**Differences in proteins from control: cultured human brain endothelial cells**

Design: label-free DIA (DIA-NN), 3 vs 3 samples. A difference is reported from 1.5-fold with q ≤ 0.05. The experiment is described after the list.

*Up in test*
symbol,protein id,protein name,fold change,consistent replicates
GBP4,Q96PP9,Guanylate-binding protein 4,120x,3/3
GBP1,P32455,Guanylate-binding protein 1,45x,3/3
OAS2,P29728,2'-5'-oligoadenylate synthase 2,44x,3/3
CTSS,P25774,Cathepsin S,23x,3/3
PSMB9,P28065,Proteasome subunit beta type-9,21x,3/3
WARS1,P23381,"Tryptophan--tRNA ligase, cytoplasmic",15x,3/3
GBP2,P32456,Guanylate-binding protein 2,14x,3/3
MX1,P20591,Interferon-induced GTP-binding protein Mx1,14x,3/3
APOL3,O95236,Apolipoprotein L3,14x,3/3
TAP1,Q03518,Antigen peptide transporter 1,12x,3/3
IFI44,Q8TCB0,Interferon-induced protein 44,12x,3/3
APOL2,Q9BQE5,Apolipoprotein L2,12x,3/3
PSMB10,P40306,Proteasome subunit beta type-10,11x,3/3
HLA-B,P01889,"HLA class I histocompatibility antigen, B alpha chain",10x,3/3
TAP2,Q03519,Antigen peptide transporter 2,9.2x,3/3
TYMP,P19971,Thymidine phosphorylase,9.2x,3/3
OAS1,P00973,2'-5'-oligoadenylate synthase 1,9.1x,3/3
SAMD9L,Q8IVG5,Sterile alpha motif domain-containing protein 9-like,8.6x,3/3
IFIH1,Q9BYX4,Interferon-induced helicase C domain-containing protein 1,8.5x,3/3
BST2,Q10589,Bone marrow stromal antigen 2,8.3x,3/3
HLA-C,P10321,"HLA class I histocompatibility antigen, C alpha chain",8x,3/3
IFI35,P80217,Interferon-induced 35 kDa protein,7.5x,3/3
SP110,Q9HB58,Sp110 nuclear body protein,7.5x,3/3
STAT1,P42224,Signal transducer and activator of transcription 1-alpha/beta,7.4x,3/3
PLA1A,Q53H76,Phospholipase A1 member A,7.4x,3/3
CEACAM1,P13688,Cell adhesion molecule CEACAM1,7.3x,3/3
PARP14,Q460N5,Protein mono-ADP-ribosyltransferase PARP14,7.3x,3/3
PARP9,Q8IXQ6,Protein mono-ADP-ribosyltransferase PARP9,7x,3/3
NMI,Q13287,N-myc-interactor,6.8x,3/3
TNFSF10,P50591,Tumor necrosis factor ligand superfamily member 10,6.5x,3/3
UBE2L6,O14933,Ubiquitin/ISG15-conjugating enzyme E2 L6,6.4x,3/3
ISG20,Q96AZ6,Interferon-stimulated gene 20 kDa protein,6.3x,3/3
CASP1,P29466,Caspase-1,6.1x,3/3
HAPLN3,Q96S86,Hyaluronan and proteoglycan link protein 3,5.9x,3/3
LGALS9,O00182,Galectin-9,5.8x,3/3
DTX3L,Q8TDB6,E3 ubiquitin-protein ligase DTX3L,5.8x,3/3
PCDH7,O60245,Protocadherin-7,5.8x,3/3
OAS3,Q9Y6K5,2'-5'-oligoadenylate synthase 3,5.7x,3/3
IL15RA,Q13261,Interleukin-15 receptor subunit alpha,5.6x,3/3
TNFAIP2,Q03169,Tumor necrosis factor alpha-induced protein 2,5.5x,3/3
STAT2,P52630,Signal transducer and activator of transcription 2,5.5x,3/3
RNF213,Q63HN8,E3 ubiquitin-protein ligase RNF213,5.4x,3/3
ACSL5,Q9ULC5,Long-chain-fatty-acid--CoA ligase 5,5.3x,3/3
TAPBP,O15533,Tapasin,5.3x,3/3
LAP3,P28838,Cytosol aminopeptidase,5.1x,3/3
IFIT5,Q13325,Interferon-induced protein with tetratricopeptide repeats 5,5x,3/3
PDCD1LG2,Q9BQ51,Programmed cell death 1 ligand 2,4.9x,3/3
B2M,P61769,Beta-2-microglobulin,4.8x,3/3
BTN3A3,O00478,Butyrophilin subfamily 3 member A3,4.7x,3/3
USP18,Q9UMW8,Ubl carboxyl-terminal hydrolase 18,4.7x,3/3
DDX60,Q8IY21,Probable ATP-dependent RNA helicase DDX60,4.5x,3/3
IRF9,Q00978,Interferon regulatory factor 9,4.3x,3/3
CD274,Q9NZQ7,Programmed cell death 1 ligand 1,4.3x,3/3
CFH,P08603,Complement factor H,4.3x,3/3
TRAFD1,O14545,TRAF-type zinc finger domain-containing protein 1,4.3x,3/3
HELZ2,Q9BYK8,3'-5' exoribonuclease HELZ2,4.2x,3/3
JAK2,O60674,Tyrosine-protein kinase JAK2,4.1x,3/3
CSF1,P09603,Macrophage colony-stimulating factor 1,3.9x,3/3
NUB1,Q9Y5A7,NEDD8 ultimate buster 1,3.8x,3/3
BACH1,O14867,Transcription regulator protein BACH1,3.7x,3/3
SAMHD1,Q9Y3Z3,Deoxynucleoside triphosphate triphosphohydrolase SAMHD1,3.7x,3/3
DPYD,Q12882,Dihydropyrimidine dehydrogenase [NADP(+)],3.7x,3/3
APOBEC3F,Q8IUX4,DNA dC->dU-editing enzyme APOBEC-3F,3.7x,3/3
RHOBTB3,O94955,Rho-related BTB domain-containing protein 3,3.6x,3/3
CASP10,Q92851,Caspase-10,3.6x,3/3
RIPK2,O43353,Receptor-interacting serine/threonine-protein kinase 2,3.5x,3/3
HLA-A,P04439,"HLA class I histocompatibility antigen, A alpha chain",3.5x,3/3
ICAM1,P05362,Intercellular adhesion molecule 1,3.5x,3/3
HLA-H/HLA-A,P01893,"Putative HLA class I histocompatibility antigen, alpha chain H",3.3x,3/3
TAPBPL,Q9BX59,Tapasin-related protein,3.3x,3/3
CEBPB,P17676,CCAAT/enhancer-binding protein beta,3.2x,3/3
TRIM21,P19474,E3 ubiquitin-protein ligase TRIM21,3.2x,3/3
SP140L,Q9H930,Nuclear body protein SP140-like protein,3.2x,3/3
OPTN,Q96CV9,Optineurin,3.2x,3/3
IFI27,P40305,"Interferon alpha-inducible protein 27, mitochondrial",3.1x,3/3
PLSCR1,O15162,Phospholipid scramblase 1,3.1x,3/3
PARP10,Q53GL7,Protein mono-ADP-ribosyltransferase PARP10,3.1x,3/3
TLR3,O15455,Toll-like receptor 3,3x,3/3
PSME2,Q9UL46,Proteasome activator complex subunit 2,3x,3/3
HLA-E,P13747,"HLA class I histocompatibility antigen, alpha chain E",3x,3/3
IFITM3,Q01628,Interferon-induced transmembrane protein 3,3x,3/3
ISG15,P05161,Ubiquitin-like protein ISG15,3x,3/3
PSMB8,P28062,Proteasome subunit beta type-8,2.9x,3/3
GIMAP7,Q8NHV1,GTPase IMAP family member 7,2.7x,3/3
CTSO,P43234,Cathepsin O,2.7x,3/3
RIGI,O95786,Antiviral innate immune response receptor RIG-I,2.6x,3/3
FAS,P25445,Tumor necrosis factor receptor superfamily member 6,2.6x,3/3
RHBDF2,Q6PJF5,Inactive rhomboid protein 2,2.5x,3/3
P2RX4,Q99571,P2X purinoceptor 4,2.5x,3/3
IFITM1/IFITM3/IFITM2,P13164,Interferon-induced transmembrane protein 1,2.5x,3/3
SLC6A6,P31641,Sodium- and chloride-dependent taurine transporter,2.5x,3/3
LRCH2,Q5VUJ6,Leucine-rich repeat and calponin homology domain-containing protein 2,2.5x,3/3
TXNIP,Q9H3M7,Thioredoxin-interacting protein,2.5x,3/3
TBC1D1,Q86TI0,TBC1 domain family member 1,2.4x,3/3
VPS9D1,Q9Y2B5,VPS9 domain-containing protein 1,2.4x,3/3
PLEKHF1,Q96S99,Pleckstrin homology domain-containing family F member 1,2.4x,3/3
SOD2,P04179,"Superoxide dismutase [Mn], mitochondrial",2.4x,3/3
VRK2,Q86Y07,Serine/threonine-protein kinase VRK2,2.4x,3/3
APOL1,O14791,Apolipoprotein L1,2.4x,3/3
ADPRH,P54922,ADP-ribosylhydrolase ARH1,2.4x,3/3
NFIX,Q14938,Nuclear factor 1 X-type,2.4x,3/3
SP100,P23497,Nuclear autoantigen Sp-100,2.3x,3/3
RBCK1,Q9BYM8,RanBP-type and C3HC4-type zinc finger-containing protein 1,2.3x,3/3
RNF114,Q9Y508,E3 ubiquitin-protein ligase RNF114,2.3x,3/3
CARD16,Q5EG05,Caspase recruitment domain-containing protein 16,2.3x,3/3
TLE4,Q04727,Transducin-like enhancer protein 4,2.3x,3/3
ERAP2,Q6P179,Endoplasmic reticulum aminopeptidase 2,2.3x,3/3
FTL,P02792,Ferritin light chain,2.3x,3/3
PSME1,Q06323,Proteasome activator complex subunit 1,2.2x,3/3
SLC12A7,Q9Y666,Solute carrier family 12 member 7,2.2x,3/3
TCAF2,A6NFQ2,TRPM8 channel-associated factor 2,2.2x,3/3
GOLM1,Q8NBJ4,Golgi membrane protein 1,2.2x,3/3
COL8A1,P27658,Collagen alpha-1(VIII) chain,2.2x,3/3
TNFRSF6B,O95407,Tumor necrosis factor receptor superfamily member 6B,2.2x,3/3
FAM117B,Q6P1L5,Protein FAM117B,2.2x,3/3
MAN1A1,P33908,"Mannosyl-oligosaccharide 1,2-alpha-mannosidase IA",2.1x,3/3
CPNE8,Q86YQ8,Copine-8,2.1x,3/3
PIK3CG,P48736,"Phosphatidylinositol 4,5-bisphosphate 3-kinase catalytic subunit gamma isoform",2.1x,3/3
GRAMD1A,Q96CP6,Protein Aster-A,2.1x,3/3
FAM107A,O95990,Actin-associated protein FAM107A,2.1x,3/3
CST3,P01034,Cystatin-C,2.1x,3/3
SH3BP2,P78314,SH3 domain-binding protein 2,2x,3/3
DPF3,Q92784,Zinc finger protein DPF3,2x,3/3
RND3,P61587,Rho-related GTP-binding protein RhoE,2x,3/3
PML,P29590,Protein PML,2x,3/3
CCDC85C,A6NKD9,Coiled-coil domain-containing protein 85C,2x,3/3
GSDMD,P57764,Gasdermin-D,2x,3/3
SHFL,Q9NUL5,Shiftless antiviral inhibitor of ribosomal frameshifting protein,2x,3/3
NNMT,P40261,Nicotinamide N-methyltransferase,2x,3/3
CLEC2B,Q92478,C-type lectin domain family 2 member B,2x,3/3
UGCG,Q16739,Ceramide glucosyltransferase,2x,3/3
PARD3,Q8TEW0,Partitioning defective 3 homolog,2x,3/3
CRYBG1,Q9Y4K1,Beta/gamma crystallin domain-containing protein 1,1.9x,3/3
AK4,P27144,"Adenylate kinase 4, mitochondrial",1.9x,3/3
MET,P08581,Hepatocyte growth factor receptor,1.9x,3/3
PROCR,Q9UNN8,Endothelial protein C receptor,1.9x,3/3
ERAP1,Q9NZ08,Endoplasmic reticulum aminopeptidase 1,1.8x,3/3
ABHD16A,O95870,Phosphatidylserine lipase ABHD16A,1.8x,3/3
CADPS2,Q86UW7,Calcium-dependent secretion activator 2,1.8x,3/3
DDR2,Q16832,Discoidin domain-containing receptor 2,1.8x,3/3
MLKL,Q8NB16,Mixed lineage kinase domain-like protein,1.8x,3/3
HIVEP2,P31629,Transcription factor HIVEP2,1.8x,3/3
LRRC32,Q14392,Transforming growth factor beta activator LRRC32,1.8x,3/3
BAZ2A,Q9UIF9,Bromodomain adjacent to zinc finger domain protein 2A,1.8x,3/3
SLFN5,Q08AF3,Schlafen family member 5,1.8x,3/3
CASP7,P55210,Caspase-7,1.7x,3/3
UBA7,P41226,Ubiquitin-like modifier-activating enzyme 7,1.7x,3/3
SYNE2,Q8WXH0,Nesprin-2,1.7x,3/3
TRIM56,Q9BRZ2,E3 ubiquitin-protein ligase TRIM56,1.7x,3/3
SLC2A3,P11169,"Solute carrier family 2, facilitated glucose transporter member 3",1.7x,3/3
XRN1,Q8IZH2,5'-3' exoribonuclease 1,1.7x,3/3
PXK,Q7Z7A4,PX domain-containing protein kinase-like protein,1.7x,3/3
ZNFX1,Q9P2E3,NFX1-type zinc finger-containing protein 1,1.7x,3/3
BAZ1A,Q9NRL2,Bromodomain adjacent to zinc finger domain protein 1A,1.7x,3/3
TRIM22,Q8IYM9,E3 ubiquitin-protein ligase TRIM22,1.7x,3/3
CYTH1,Q15438,Cytohesin-1,1.7x,3/3
SQOR,Q9Y6N5,"Sulfide:quinone oxidoreductase, mitochondrial",1.7x,3/3
CBR3,O75828,Carbonyl reductase [NADPH] 3,1.7x,3/3
BCL3,P20749,B-cell lymphoma 3 protein,1.7x,3/3
CD47,Q08722,Leukocyte surface antigen CD47,1.7x,3/3
JAG1,P78504,Protein jagged-1,1.7x,3/3
ACTA1,P68133,"Actin, alpha skeletal muscle",1.7x,3/3
SAMD9,Q5K651,Sterile alpha motif domain-containing protein 9,1.6x,3/3
OGFR,Q9NZT2,Opioid growth factor receptor,1.6x,3/3
STAT3,P40763,Signal transducer and activator of transcription 3,1.6x,3/3
SIDT2,Q8NBJ9,SID1 transmembrane family member 2,1.6x,3/3
SMCHD1,A6NHR9,Structural maintenance of chromosomes flexible hinge domain-containing protein 1,1.6x,3/3
SERPINB9,P50453,Serpin B9,1.6x,3/3
GSTK1,Q9Y2Q3,Glutathione S-transferase kappa 1,1.6x,3/3
EIF2AK2,P19525,"Interferon-induced, double-stranded RNA-activated protein kinase",1.6x,3/3
SNTB2,Q13425,Beta-2-syntrophin,1.6x,3/3
APOBEC3C,Q9NRW3,DNA dC->dU-editing enzyme APOBEC-3C,1.6x,3/3
FYTTD1,Q96QD9,UAP56-interacting factor,1.6x,3/3
ITM2B,Q9Y287,Integral membrane protein 2B,1.6x,3/3
RAB27A,P51159,Ras-related protein Rab-27A,1.6x,3/3
PARP12,Q9H0J9,Protein mono-ADP-ribosyltransferase PARP12,1.5x,3/3
FES,P07332,Tyrosine-protein kinase Fes/Fps,1.5x,3/3
CYLD,Q9NQC7,Ubiquitin carboxyl-terminal hydrolase CYLD,1.5x,3/3
DNPEP,Q9ULA0,Aspartyl aminopeptidase,1.5x,3/3
GIMAP6,Q6P9H5,GTPase IMAP family member 6,1.5x,3/3
BAK1,Q16611,Bcl-2 homologous antagonist/killer,1.5x,3/3
CASP4,P49662,Caspase-4,1.5x,3/3

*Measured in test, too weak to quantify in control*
gene,accession,description,replicates detected
CD74,P04233,HLA class II histocompatibility antigen gamma chain,3/3
CXCL9,Q07325,C-X-C motif chemokine 9,3/3
HLA-DRA,P01903,"HLA class II histocompatibility antigen, DR alpha chain",3/3
CXCL10,P02778,C-X-C motif chemokine 10,3/3
HLA-DRB1,P01911,"HLA class II histocompatibility antigen, DRB1 beta chain",3/3
SECTM1,Q8WVN6,Secreted and transmembrane protein 1,3/3
IFI30,P13284,Gamma-interferon-inducible lysosomal thiol reductase,3/3
GBP7/GBP4,Q8N8V2,Guanylate-binding protein 7,3/3
GBP6/GBP4,Q6ZN66,Guanylate-binding protein 6,3/3
LGALS3BP,Q08380,Galectin-3-binding protein,3/3
HLA-F,P30511,"HLA class I histocompatibility antigen, alpha chain F",3/3
IL18BP,O95998,Interleukin-18-binding protein,3/3
HLA-DPA1,P20036,"HLA class II histocompatibility antigen, DP alpha 1 chain",3/3
SLC15A3,Q8IY34,Solute carrier family 15 member 3,3/3
EPSTI1,Q96J88,Epithelial-stromal interaction protein 1,3/3
HLA-DMB,P28068,"HLA class II histocompatibility antigen, DM beta chain",3/3
HLA-DOA,P06340,"HLA class II histocompatibility antigen, DO alpha chain",3/3
GCH1,P30793,GTP cyclohydrolase 1,3/3
IFIT1,P09914,Antiviral innate immune response effector IFIT1,3/3
CIITA,P33076,MHC class II transactivator,3/3
C1S,P09871,Complement C1s subcomponent,3/3
IFNG,P01579,Interferon gamma,3/3
CX3CL1,P78423,Fractalkine,3/3
NLRC5,Q86WI3,Protein NLRC5,3/3
BTN3A2,P78410,Butyrophilin subfamily 3 member A2,3/3
BATF2,Q8N1L9,Basic leucine zipper transcriptional factor ATF-like 2,3/3
CXCL16,Q9H2A7,C-X-C motif chemokine 16,3/3
APOL6,Q9BWW8,Apolipoprotein L6,3/3
TNFSF13B,Q9Y275,Tumor necrosis factor ligand superfamily member 13B,3/3
RTP4,Q96DX8,Receptor-transporting protein 4,3/3
LHFPL6,Q9Y693,LHFPL tetraspan subfamily member 6 protein,3/3
AFAP1L2,Q8N4X5,Actin filament-associated protein 1-like 2,3/3
RILP,Q96NA2,Rab-interacting lysosomal protein,3/3
CALHM6,Q5R3K3,Calcium homeostasis modulator protein 6,3/3
P2RX7,Q99572,P2X purinoceptor 7,3/3
GBP3,Q9H0R5,Guanylate-binding protein 3,3/3
MRAS,O14807,Ras-related protein M-Ras,3/3
IRF7,Q92985,Interferon regulatory factor 7,3/3
PDK4,Q16654,"[Pyruvate dehydrogenase (acetyl-transferring)] kinase isozyme 4, mitochondrial",3/3
EPHA5,P54756,Ephrin type-A receptor 5,3/3
SPTLC3,Q9NUV7,Serine palmitoyltransferase 3,3/3
PARP3,Q9Y6F1,Protein mono-ADP-ribosyltransferase PARP3,3/3
KIF19,Q2TAC6,Kinesin-like protein KIF19,3/3

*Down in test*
symbol,accession,name,fold change,consistent replicates
TNFRSF10D,Q9UBN6,Tumor necrosis factor receptor superfamily member 10D,8.4x,3/3
SLC38A5,Q8WUX1,Sodium-coupled neutral amino acid transporter 5,4.5x,2/2
TNFRSF10B,O14763,Tumor necrosis factor receptor superfamily member 10B,2.9x,3/3
IREB2,P48200,Iron-responsive element-binding protein 2,2.7x,3/3
HMOX1,P09601,Heme oxygenase 1,2.7x,3/3
GASK1B,Q6UWH4,Golgi-associated kinase 1B,2.7x,3/3
TNFRSF10C,O14798,Tumor necrosis factor receptor superfamily member 10C,2.6x,3/3
P4HA3,Q7Z4N8,Prolyl 4-hydroxylase subunit alpha-3,2.6x,3/3
SLC35F2,Q8IXU6,Solute carrier family 35 member F2,2.5x,3/3
CERK,Q8TCT0,Ceramide kinase,2.5x,3/3
TNFRSF12A,Q9NP84,Tumor necrosis factor receptor superfamily member 12A,2.3x,2/2
FGFR1,P11362,Fibroblast growth factor receptor 1,2.3x,3/3
MGAT5,Q09328,"Alpha-1,6-mannosylglycoprotein 6-beta-N-acetylglucosaminyltransferase A",2.2x,3/3
ADGRG1,Q9Y653,Adhesion G-protein coupled receptor G1,2.2x,3/3
DUSP4,Q13115,Dual specificity protein phosphatase 4,2.2x,3/3
GABBR2,O75899,Gamma-aminobutyric acid type B receptor subunit 2,2.2x,3/3
FADS2,O95864,Acyl-CoA 6-desaturase,2.1x,3/3
SLC19A1,P41440,Reduced folate transporter,2x,3/3
ANGPT2,O15123,Angiopoietin-2,2x,3/3
ST3GAL6,Q9Y274,"Type 2 lactosamine alpha-2,3-sialyltransferase",1.9x,3/3
UBTD1,Q9HAC8,Ubiquitin domain-containing protein 1,1.9x,3/3
COQ3,Q9NZJ6,"Ubiquinone biosynthesis O-methyltransferase, mitochondrial",1.9x,3/3
TCF3,P15923,Transcription factor E2-alpha,1.8x,3/3
NECTIN1,Q15223,Nectin-1,1.8x,3/3
RBM24/RBM38,Q9BX46,RNA-binding protein 24,1.7x,3/3
ARMC9,Q7Z3E5,LisH domain-containing protein ARMC9,1.7x,3/3
LRIG1,Q96JA1,Leucine-rich repeats and immunoglobulin-like domains protein 1,1.7x,3/3
SLC20A1,Q8WUM9,Sodium-dependent phosphate transporter 1,1.7x,3/3
VASH1,Q7L8A9,Tubulinyl-Tyr carboxypeptidase 1,1.7x,3/3
KDM5B,Q9UGL1,Lysine-specific demethylase 5B,1.7x,3/3
FYN,P06241,Tyrosine-protein kinase Fyn,1.6x,3/3
SLC4A2,P04920,Anion exchange protein 2,1.6x,3/3
SLC11A2,P49281,Natural resistance-associated macrophage protein 2,1.6x,3/3
MMP14,P50281,Matrix metalloproteinase-14,1.6x,3/3
TTYH3,Q9C0H2,Protein tweety homolog 3,1.6x,3/3
FRMD6,Q96NE9,FERM domain-containing protein 6,1.6x,3/3
TCTN3,Q6NUS6,Tectonic-3,1.6x,3/3
JAG2,Q9Y219,Protein jagged-2,1.6x,3/3
TSPAN3,O60637,Tetraspanin-3,1.6x,3/3
KIAA1671,Q9BY89,Uncharacterized protein KIAA1671,1.6x,3/3
TRIM24,O15164,Transcription intermediary factor 1-alpha,1.5x,3/3

What differed: interferon gamma vs untreated. Primary human brain microvascular endothelial cells, which form the blood–brain barrier in vivo, were grown in culture. They were then either left untreated or exposed to interferon-gamma. This cytokine is a key driver of vascular inflammation and acts through JAK–STAT1 signalling.

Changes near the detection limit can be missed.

Induced proteins include interferon-stimulated antiviral factors (OAS1, OAS2, MX1, IFI44), class I antigen-processing components, and class II molecules with CD74 detected only after treatment. Decreases include several TRAIL receptors (TNFRSF10D, the largest decrease, together with TNFRSF10B and TNFRSF10C), heme oxygenase 1 and angiopoietin-2. Because these are cultured cells, they may not retain all barrier-specific features of brain vessels.